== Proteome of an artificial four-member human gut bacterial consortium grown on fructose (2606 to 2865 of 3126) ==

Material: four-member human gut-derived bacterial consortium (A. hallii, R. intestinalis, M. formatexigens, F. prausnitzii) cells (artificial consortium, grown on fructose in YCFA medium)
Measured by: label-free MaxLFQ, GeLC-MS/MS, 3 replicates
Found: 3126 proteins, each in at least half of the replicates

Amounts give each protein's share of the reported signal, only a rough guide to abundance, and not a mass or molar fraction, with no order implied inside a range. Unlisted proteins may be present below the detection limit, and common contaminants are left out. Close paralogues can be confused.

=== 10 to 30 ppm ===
CS1A02G284800.1; CS1A02G379000.1; CS1B02G230500.1; CS1B02G405000.1; CS1D02G067100.1; CS1D02G181400.1.cds1; CS1D02G193600.1.cds1; CS2A02G259900.1.cds1; CS2A02G261600.1; CS2A02G276100.1; CS2A02G493600.1; CS2A02G512100.1; CS2D02G538300.1; CS3A02G250200.1; CS3B02G175900.1.cds1; CS3D02G535900.1.cds1; CS4A02G024600.1; CS4A02G093100.1; CS4A02G134100.1.cds1; CS4A02G452700.2; CS4B02G050600.1; CS4B02G325800.1.
CS4B02G328000.1.cds1; CS4D02G016100.1; CS4D02G212300.1.cds1; CS5A02G368400.1; CS5D02G020900.1; CS5D02G424900.1; CS5D02G451200.1; CS5D02G492400.1; CS6A02G025700.1; CS6A02G047900.1; CS6A02G116200.1; CS6A02G137300.1; CS6A02G209800.1.cds1; CS6D02G061600.2; CS6D02G283300.1.cds1; CS7A02G294200.1; CS7A02G313100.2; CS7B02G148000.1; CSU02G009200.1; EET58255.1 (histidine triad domain protein) from Marvinbryantia formatexigens; EET58268.1 (aminotransferase, class I/II) from Marvinbryantia formatexigens; EET58550.1 (aspartate carbamoyltransferase) from Marvinbryantia formatexigens.
EET58623.1 (ribosome maturation factor RimP family protein) from Marvinbryantia formatexigens; EET58930.1 (putative chaperone protein DnaK) from Marvinbryantia formatexigens; EET59390.1 (2-isopropylmalate synthase) from Marvinbryantia formatexigens; EET59560.1 (acetyltransferase, GNAT family) from Marvinbryantia formatexigens; EET59891.1 (hypothetical protein BRYFOR_08014) from Marvinbryantia formatexigens; EET60010.1 (peptidase M16C associated, partial) from Marvinbryantia formatexigens; EET60083.1 (aspartate--tRNA ligase) from Marvinbryantia formatexigens; EET60546.1 (neopullulanase 1) from Marvinbryantia formatexigens; EET60949.1 (RecA protein) from Marvinbryantia formatexigens; EET61012.1 (acetolactate synthase, large subunit, biosynthetic type) from Marvinbryantia formatexigens; EET61014.1 (phosphoserine transaminase) from Marvinbryantia formatexigens; EET61054.1 (hypothetical protein BRYFOR_07122) from Marvinbryantia formatexigens; EET61130.1 (transcription elongation factor GreA) from Marvinbryantia formatexigens; EET61579.1 (penicillin-binding protein, transpeptidase domain protein) from Marvinbryantia formatexigens; EET61684.1 (glycerol-3-phosphate dehydrogenase) from Marvinbryantia formatexigens; EET61774.1 (TIGR00255 family protein) from Marvinbryantia formatexigens; EET61782.1 (hypothetical protein BRYFOR_05974) from Marvinbryantia formatexigens; EET62153.1 (1,4-alpha-glucan branching enzyme) from Marvinbryantia formatexigens; EET62494.1 (hypothetical protein BRYFOR_05529) from Marvinbryantia formatexigens; EET62499.1 (alpha amylase, catalytic domain protein) from Marvinbryantia formatexigens; EET62602.1 (ATP synthase F1, delta subunit) from Marvinbryantia formatexigens; EET62619.1 (alpha-galactosidase) from Marvinbryantia formatexigens.
EET62804.1 (4Fe-4S binding domain protein) from Marvinbryantia formatexigens; EET62881.1 (hypothetical protein BRYFOR_05232) from Marvinbryantia formatexigens; EET62887.1 (arginine--tRNA ligase) from Marvinbryantia formatexigens; EET62928.1 (Alpha-L-arabinofuranosidase domain protein) from Marvinbryantia formatexigens; EET62951.1 (HDIG domain protein) from Marvinbryantia formatexigens; WP_005344029.1 (30S ribosomal protein S18); WP_005922661.1 (hypothetical protein) from Faecalibacterium prausnitzii; WP_005928434.1 (shikimate kinase) from Faecalibacterium prausnitzii; WP_005928437.1 (chorismate synthase) from Faecalibacterium prausnitzii; WP_005928757.1 (MarR family transcriptional regulator) from Faecalibacterium prausnitzii; WP_005929026.1 (efflux RND transporter permease subunit) from Faecalibacterium prausnitzii; WP_005929161.1 (tRNA uridine-5-carboxymethylaminomethyl(34) synthesis GTPase MnmE) from Faecalibacterium prausnitzii; WP_005929305.1 (1-acyl-sn-glycerol-3-phosphate acyltransferase) from Faecalibacterium prausnitzii; WP_005929354.1 (ATP-binding protein) from Faecalibacterium prausnitzii; WP_005929370.1 (type II toxin-antitoxin system RelE/ParE family toxin) from Faecalibacterium prausnitzii; WP_005929453.1 (ABC transporter ATP-binding protein) from Faecalibacterium prausnitzii; WP_005929767.1 (hypothetical protein) from Faecalibacterium prausnitzii; WP_005929847.1 (BREX-1 system adenine-specific DNA-methyltransferase PglX) from Faecalibacterium prausnitzii; WP_005929949.1 (helix-turn-helix transcriptional regulator) from Faecalibacterium prausnitzii; WP_005930064.1 (PASTA domain-containing protein) from Faecalibacterium prausnitzii; WP_005930251.1 (type I 3-dehydroquinate dehydratase) from Faecalibacterium prausnitzii; WP_005930570.1 (DNA primase) from Faecalibacterium prausnitzii.
WP_005930935.1 (excinuclease ABC subunit UvrB) from Faecalibacterium prausnitzii; WP_005930997.1 (ABC transporter permease) from Faecalibacterium prausnitzii; WP_005931024.1 (M23 family metallopeptidase) from Faecalibacterium prausnitzii; WP_005931111.1 (glycosyltransferase family 2 protein) from Faecalibacterium prausnitzii; WP_005931669.1 (response regulator) from Faecalibacterium prausnitzii; WP_005931789.1 (amino acid ABC transporter permease) from Faecalibacterium prausnitzii; WP_005931836.1 (hypothetical protein) from Faecalibacterium prausnitzii; WP_005931907.1 (molybdopterin-guanine dinucleotide biosynthesis protein B) from Faecalibacterium prausnitzii; WP_005932317.1 (GNAT family N-acetyltransferase) from Faecalibacterium prausnitzii; WP_005932619.1 (4Fe-4S binding protein) from Faecalibacterium prausnitzii; WP_005932660.1 (SMC-Scp complex subunit ScpB) from Faecalibacterium prausnitzii; WP_005932698.1 (16S rRNA (cytosine(967)-C(5))-methyltransferase RsmB) from Faecalibacterium prausnitzii; WP_005932783.1 (transglycosylase SLT domain-containing protein) from Faecalibacterium prausnitzii; WP_005933111.1 (DNA topoisomerase) from Faecalibacterium prausnitzii; WP_005933418.1 (TIGR00159 family protein) from Faecalibacterium prausnitzii; WP_005933713.1 (ABC transporter ATP-binding protein) from Faecalibacterium prausnitzii; WP_005933951.1 (prolipoprotein diacylglyceryl transferase) from Faecalibacterium prausnitzii; WP_005934158.1 (hypothetical protein) from Faecalibacterium prausnitzii; WP_005934364.1 (RluA family pseudouridine synthase) from Faecalibacterium prausnitzii; WP_005934383.1 (DNA mismatch repair endonuclease MutL) from Faecalibacterium prausnitzii; WP_005934515.1 (hypothetical protein) from Faecalibacterium prausnitzii; WP_005934713.1 (putative ABC transporter permease) from Faecalibacterium prausnitzii.
WP_005934754.1 (O-acetyl-ADP-ribose deacetylase) from Faecalibacterium prausnitzii; WP_005934770.1 (DUF262 domain-containing protein) from Faecalibacterium prausnitzii; WP_005934771.1 (type I restriction endonuclease subunit R) from Faecalibacterium prausnitzii; WP_005934840.1 (hypothetical protein) from Faecalibacterium prausnitzii; WP_005934862.1 (energy-coupling factor transporter transmembrane protein EcfT) from Faecalibacterium prausnitzii; WP_005934870.1 (hypothetical protein) from Faecalibacterium prausnitzii; WP_005934933.1 (pyridoxal-phosphate dependent enzyme) from Faecalibacterium prausnitzii; WP_005935129.1 (D-alanyl-D-alanine carboxypeptidase) from Faecalibacterium prausnitzii; WP_005935186.1 (winged helix-turn-helix transcriptional regulator) from Faecalibacterium prausnitzii; WP_005935549.1 (RNA methyltransferase) from Faecalibacterium prausnitzii; WP_005935595.1 (hypothetical protein) from Faecalibacterium prausnitzii; WP_005936070.1 (SAM-dependent DNA methyltransferase) from Faecalibacterium prausnitzii; WP_005936353.1 (hypothetical protein) from Faecalibacterium prausnitzii; WP_005936434.1 (hypothetical protein) from Faecalibacterium prausnitzii; WP_006855248.1 (histidinol-phosphate transaminase) from Roseburia intestinalis; WP_006855285.1 (fibronectin type III domain protein) from Roseburia intestinalis; WP_006855392.1 (HAMP domain-containing histidine kinase) from Roseburia intestinalis; WP_006855398.1 (bifunctional metallophosphatase/5'-nucleotidase) from Roseburia intestinalis; WP_006855460.1 (ABC-F family ATP-binding cassette domain-containing protein) from Roseburia intestinalis; WP_006855568.1 (type III-A CRISPR-associated protein Cas10/Csm1) from Roseburia intestinalis; WP_006855666.1 (hypothetical protein) from Roseburia intestinalis; WP_006855675.1 (glycosyl hydrolase) from Roseburia intestinalis.
WP_006855746.1 (UDP-4-amino-4,6-dideoxy-N-acetyl-beta-L-altrosamine transaminase) from Roseburia intestinalis; WP_006855771.1 (beta-glucuronidase) from Roseburia intestinalis; WP_006855868.1 (4-(cytidine 5'-diphospho)-2-C-methyl-D-erythritol kinase) from Roseburia intestinalis; WP_006855872.1 (UDP-N-acetylmuramoyl-L-alanine--D-glutamate ligase) from Roseburia intestinalis; WP_006855878.1 (undecaprenyl-phosphate glucose phosphotransferase) from Roseburia intestinalis; WP_006855883.1 (glycosyltransferase family 2 protein) from Roseburia intestinalis; WP_006855894.1 (asparagine synthase (glutamine-hydrolyzing)) from Roseburia intestinalis; WP_006856069.1 (RluA family pseudouridine synthase) from Roseburia intestinalis; WP_006856097.1 (hypothetical protein) from Roseburia intestinalis; WP_006856130.1 (penicillin-binding protein 2) from Roseburia intestinalis; WP_006856228.1 (hypothetical protein) from Roseburia intestinalis; WP_006856231.1 (hypothetical protein) from Roseburia intestinalis; WP_006856255.1 (glycoside hydrolase family 2 protein) from Roseburia intestinalis; WP_006856270.1 (hypothetical protein) from Roseburia intestinalis; WP_006856293.1 (HD-GYP domain-containing protein) from Roseburia intestinalis; WP_006856347.1 (hypothetical protein) from Roseburia intestinalis; WP_006856422.1 (TetR family transcriptional regulator) from Roseburia intestinalis; WP_006856506.1 (DHH family phosphoesterase) from Roseburia intestinalis; WP_006856513.1 (LacI family transcriptional regulator) from Roseburia intestinalis; WP_006856522.1 (family 43 glycosylhydrolase) from Roseburia intestinalis; WP_006856533.1 (arabinosidase) from Roseburia intestinalis; WP_006856553.1 (hypothetical protein) from Roseburia intestinalis.
WP_006856610.1 (EAL domain-containing response regulator); WP_006856618.1 (methyl-accepting chemotaxis protein) from Roseburia intestinalis; WP_006856645.1 (hypothetical protein) from Roseburia intestinalis; WP_006856655.1 (polysaccharide biosynthesis protein) from Roseburia intestinalis; WP_006856678.1 (glycosyltransferase) from Roseburia intestinalis; WP_006856731.1 (methyl-accepting chemotaxis protein) from Roseburia intestinalis; WP_006856795.1 (PKD domain-containing protein) from Roseburia intestinalis; WP_006856798.1 (carbohydrate ABC transporter permease) from Roseburia intestinalis; WP_006856874.1 (hypothetical protein) from Roseburia intestinalis; WP_006856975.1 (HlyC/CorC family transporter) from Roseburia intestinalis; WP_006857205.1 (6,7-dimethyl-8-ribityllumazine synthase) from Roseburia intestinalis; WP_006857350.1 (hypothetical protein) from Roseburia intestinalis; WP_006857368.1 (flagellar filament capping protein FliD) from Roseburia intestinalis; WP_006857405.1 (peptide ABC transporter substrate-binding protein) from Roseburia intestinalis; WP_006857410.1 (LTA synthase family protein) from Roseburia intestinalis; WP_006857436.1 (M28 family peptidase) from Roseburia intestinalis; WP_006857451.1 (ABC transporter substrate-binding protein) from Roseburia intestinalis; WP_006857511.1 (methyl-accepting chemotaxis protein) from Roseburia intestinalis; WP_006857530.1 (hypothetical protein) from Roseburia intestinalis; WP_006857770.1 (ATP synthase F1 subunit epsilon) from Roseburia intestinalis; WP_006857774.1 (ATP synthase F1 subunit delta) from Roseburia intestinalis; WP_006857821.1 (Cof-type HAD-IIB family hydrolase) from Roseburia intestinalis.
WP_006857846.1 (translation initiation factor IF-1); WP_006857875.1 (thiamine phosphate synthase) from Roseburia intestinalis; WP_006857921.1 (Holliday junction resolvase RuvX) from Roseburia intestinalis; WP_006857922.1 (tRNA (N(6)-L-threonylcarbamoyladenosine(37)-C(2))-methylthiotransferase MtaB) from Roseburia intestinalis; WP_006858144.1 (diguanylate cyclase) from Roseburia intestinalis; WP_006858146.1 (ABC transporter ATP-binding protein) from Roseburia intestinalis; WP_006858259.1 (DUF1836 domain-containing protein) from Roseburia intestinalis; WP_006858265.1 (DUF4981 domain-containing protein) from Roseburia intestinalis; WP_006858318.1 (FAD-dependent oxidoreductase) from Roseburia intestinalis; WP_006858364.1 (DUF1911 domain-containing protein); WP_006858468.1 (fibronectin) from Roseburia intestinalis; WP_006858589.1 (ABC-ATPase domain-containing protein) from Roseburia intestinalis; WP_006858653.1 (YqeG family HAD IIIA-type phosphatase) from Roseburia intestinalis; WP_006858712.1 (heavy metal translocating P-type ATPase) from Roseburia intestinalis; WP_006858749.1 (hypothetical protein) from Roseburia intestinalis; WP_006859075.1 (glycerol-3-phosphate 1-O-acyltransferase PlsY) from Roseburia intestinalis; WP_006859087.1 (ABC transporter permease) from Roseburia intestinalis; WP_006859152.1 (zinc metallopeptidase) from Roseburia intestinalis; WP_006859169.1 (methyltransferase) from Roseburia intestinalis; WP_006859382.1 (DUF1016 domain-containing protein) from Roseburia intestinalis; WP_006859425.1 (response regulator transcription factor) from Roseburia intestinalis; WP_006859628.1 (TlpA family protein disulfide reductase) from Roseburia intestinalis.
WP_006859630.1 (hypothetical protein) from Roseburia intestinalis; WP_006859730.1 (DUF1851 domain-containing protein) from Roseburia intestinalis; WP_007882141.1 (DUF1819 family protein) from Faecalibacterium prausnitzii; WP_015522174.1 (energy-coupling factor transporter ATPase) from Roseburia intestinalis; WP_015559560.1 (sugar transferase); WP_015560827.1 (J domain-containing protein) from Roseburia intestinalis; WP_021907075.1 (hypothetical protein); WP_021907474.1 (ribosome assembly RNA-binding protein YhbY) from Anaerobutyricum hallii; WP_021907603.1 (peptidylprolyl isomerase); WP_021907743.1 (hypothetical protein); WP_021908115.1 (ribosome-associated translation inhibitor RaiA); WP_021908165.1 (aspartate kinase); WP_022111760.1 (nucleoside kinase) from Roseburia intestinalis; WP_022112008.1 (PTS glucose transporter subunit IIA); WP_022112982.1 (penicillin-binding protein) from Roseburia intestinalis; WP_035393171.1 (chorismate mutase) from Faecalibacterium prausnitzii; WP_035393230.1 (hypothetical protein) from Faecalibacterium prausnitzii; WP_035393742.1 (Gfo/Idh/MocA family oxidoreductase) from Faecalibacterium prausnitzii; WP_035393769.1 (MoxR family ATPase) from Faecalibacterium prausnitzii; WP_035393803.1 (amidohydrolase family protein) from Faecalibacterium prausnitzii; WP_035394323.1 (4-alpha-glucanotransferase) from Faecalibacterium prausnitzii; WP_035394406.1 (cysteine--tRNA ligase) from Faecalibacterium prausnitzii.
WP_035394499.1 (GntR family transcriptional regulator) from Faecalibacterium prausnitzii; WP_035394516.1 (polysaccharide biosynthesis protein) from Faecalibacterium prausnitzii; WP_035394644.1 (SDR family oxidoreductase) from Faecalibacterium prausnitzii; WP_035394800.1 (BMP family ABC transporter substrate-binding protein) from Faecalibacterium prausnitzii; WP_035395016.1 (fructose-bisphosphatase class III) from Faecalibacterium prausnitzii; WP_035395021.1 (sugar kinase) from Faecalibacterium prausnitzii; WP_044998786.1 (DUF87 domain-containing protein) from Roseburia intestinalis; WP_044998818.1 (alpha-glycosidase) from Roseburia intestinalis; WP_044999411.1 (DNA mismatch repair protein MutS) from Roseburia intestinalis; WP_044999559.1 (DUF1016 domain-containing protein); WP_044999797.1 (hypothetical protein) from Roseburia intestinalis; WP_050762791.1 (hypothetical protein) from Faecalibacterium prausnitzii; WP_096238977.1 (precorrin-4 C(11)-methyltransferase) from Anaerobutyricum hallii; WP_096239070.1 (PTS transporter subunit EIIA) from Anaerobutyricum hallii; WP_096239098.1 (peptide chain release factor 1) from Anaerobutyricum hallii; WP_096239108.1 (glutamine--fructose-6-phosphate transaminase (isomerizing)) from Anaerobutyricum hallii; WP_096240271.1 (phosphoribosylformylglycinamidine synthase) from Anaerobutyricum hallii; WP_096240385.1 (SEC-C domain-containing protein); WP_096240414.1 (30S ribosomal protein S20) from Anaerobutyricum hallii; WP_096240487.1 (NADPH-dependent glutamate synthase) from Anaerobutyricum hallii; WP_096241110.1 (rod shape-determining protein); WP_096241299.1 (BMC domain-containing protein) from Anaerobutyricum hallii.
WP_096241300.1 (diol dehydratase reactivase subunit alpha) from Anaerobutyricum hallii; WP_097771956.1 (NAD-dependent DNA ligase LigA) from Faecalibacterium prausnitzii; WP_099357204.1 (RIP metalloprotease RseP) from Faecalibacterium prausnitzii; WP_099357215.1 (hypothetical protein) from Faecalibacterium prausnitzii; WP_099357223.1 (5-bromo-4-chloroindolyl phosphate hydrolysis protein) from Faecalibacterium prausnitzii; WP_099357247.1 (histidinol dehydrogenase) from Faecalibacterium prausnitzii; WP_099357261.1 (hypothetical protein) from Faecalibacterium prausnitzii; WP_099357272.1 (HAMP domain-containing histidine kinase) from Faecalibacterium prausnitzii; WP_099357276.1 (gluconolactonase) from Faecalibacterium prausnitzii; WP_099357294.1 (CidA/LrgA family protein) from Faecalibacterium prausnitzii; WP_099357296.1 (FtsX-like permease family protein) from Faecalibacterium prausnitzii; WP_099357309.1 (ABC transporter ATP-binding protein) from Faecalibacterium prausnitzii; WP_099357315.1 (signaling protein consisting of a modified GGDEF domain and a DHH domain protein) from Faecalibacterium prausnitzii; WP_099357326.1 (UvrD-helicase domain-containing protein) from Faecalibacterium prausnitzii; WP_099357339.1 (TetR family transcriptional regulator) from Faecalibacterium prausnitzii; WP_134523127.1 (helix-turn-helix transcriptional regulator) from Roseburia intestinalis; WP_134523296.1 (leucine-rich repeat protein) from Roseburia intestinalis; WP_134523528.1 (YfhO family protein) from Roseburia intestinalis.